At1g29530 (At1g29530) in Arabidopsis thaliana

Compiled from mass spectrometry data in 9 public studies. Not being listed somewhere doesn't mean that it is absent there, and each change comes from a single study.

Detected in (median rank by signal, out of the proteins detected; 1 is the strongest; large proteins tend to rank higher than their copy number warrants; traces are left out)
• whole plant: #1900 of 7300 (2 studies, 1400 to 2500)
• leaf: #2200 of 3100 (1 study)
• seedling: #3100 of 6100 (4 studies, 2700 to 3700)

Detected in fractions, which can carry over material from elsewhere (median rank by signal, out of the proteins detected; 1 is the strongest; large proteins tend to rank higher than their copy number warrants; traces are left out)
• leaf, membranes: #750 of 2600 (1 study)

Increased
• whole seedlings of Arabidopsis thaliana Col-0 grown 3 days in the dark; 72 h white light vs 0 h (etiolated): 1.9-fold (n=3)
• whole seedlings of Arabidopsis thaliana Col-0 grown 3 days in the dark; 96 h white light vs 0 h (etiolated): 2.1-fold (n=3)

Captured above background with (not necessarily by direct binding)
• streptavidin-enriched biotinylated proteins from aerial parts of estradiol-induced transgenic Arabidopsis thaliana plants; MKK1-TurboID pull-down vs TurboID alone: 14-fold (n=3)